# Staphylococcus aureus tyrS (Tyrosine--tRNA ligase) [Q2FXJ5]

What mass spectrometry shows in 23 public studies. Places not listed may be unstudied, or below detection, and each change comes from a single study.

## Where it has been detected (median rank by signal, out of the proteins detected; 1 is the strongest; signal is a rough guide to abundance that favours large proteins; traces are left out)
* cultured cells [no. 290 of 1300 (22 studies, middle half 190 to 350)]

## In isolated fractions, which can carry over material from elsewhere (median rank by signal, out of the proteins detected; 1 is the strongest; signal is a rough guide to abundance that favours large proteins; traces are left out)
* cultured cells, cell surface [no. 140 of 510 (1 study)]

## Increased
* Staphylococcus aureus USA300 Lac (JE2) cells | 6 µM L15 (5 h) vs DMSO | 1.6x (n=4)

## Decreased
* secreted proteins from Staphylococcus aureus USA300 LAC cultures grown in TSB | 6 h vs 3 h of growth | 2.6x (n=4)
* secreted proteins from Staphylococcus aureus USA300 LAC cultures grown in TSB | 16 h vs 3 h of growth | 1.7x (n=4)
* Staphylococcus aureus JE2 (MRSA) cultures grown on agar | growth on bovine serum vs growth on BHI | 1.7x (n=5)
* Staphylococcus aureus JE2 (MRSA) cultures grown on agar | growth in milk vs growth on BHI | 1.8x (n=5)